## PF3D7_1324700, SNARE protein, putative in Plasmodium falciparum

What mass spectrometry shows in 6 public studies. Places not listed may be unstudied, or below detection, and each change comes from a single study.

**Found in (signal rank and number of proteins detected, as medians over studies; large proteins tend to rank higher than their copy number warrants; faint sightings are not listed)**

  cultured cells (Plasmodium falciparum with Homo sapiens): no. 680 of 2500 (1 study)
  stage V gametocytes: no. 690 of 2300 (1 study)
  asexual blood stage (Plasmodium falciparum with Homo sapiens): no. 1100 of 5900 (1 study)
  cultured cells: no. 1100 of 3800 (2 studies, 660 to 1600)
  gametocytes: no. 1900 of 4300 (1 study)

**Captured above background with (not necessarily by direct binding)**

  PhIL1-BirA-GFP with biotin vs wild-type 3D7 with biotin, in streptavidin pull-downs from Plasmodium falciparum PfPhIL1-BirA-GFP blood-stage parasites vs streptavidin pull-downs from Plasmodium falciparum 3D7 blood-stage parasites: 2.2x (n=2)